**RDL2, Probable cysteine protease RDL2 in Arabidopsis thaliana**

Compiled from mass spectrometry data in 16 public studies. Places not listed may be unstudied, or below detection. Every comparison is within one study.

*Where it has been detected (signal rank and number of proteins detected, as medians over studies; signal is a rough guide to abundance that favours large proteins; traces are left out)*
leaf [no. 1400 of 3100 (2 studies, 1300 to 1600)]
root [no. 2300 of 6600 (5 studies, 1300 to 3200)]
shoot [no. 2500 of 6100 (2 studies, 2500 to 2600)]
cell suspension culture [no. 2300 of 4800 (1 study)]
seedling [no. 3400 of 6100 (5 studies, 2700 to 4100)]
whole plant [no. 3600 of 6500 (3 studies, 2400 to 4500)]

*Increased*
Arabidopsis thaliana Col-0 plants | carbon starvation vs control with carbon | 3.3-fold (n=4)

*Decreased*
Arabidopsis thaliana plants | nitrogen starvation vs control with nitrogen, in atg8 nine-gene mutant | 1.6-fold (n=4)

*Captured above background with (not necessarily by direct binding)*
pull-downs from leaves of four-week-old Arabidopsis thaliana plants 24 h after inoculation with Pseudomonas syringae pv. maculicola ES4326 | K48-linked tetraubiquitin pull-down vs monoubiquitin | 4.9-fold (n=3)
pull-downs from leaves of four-week-old Arabidopsis thaliana plants 24 h after inoculation with Pseudomonas syringae pv. maculicola ES4326 | M1-linked tetraubiquitin pull-down vs monoubiquitin | 2-fold (n=3)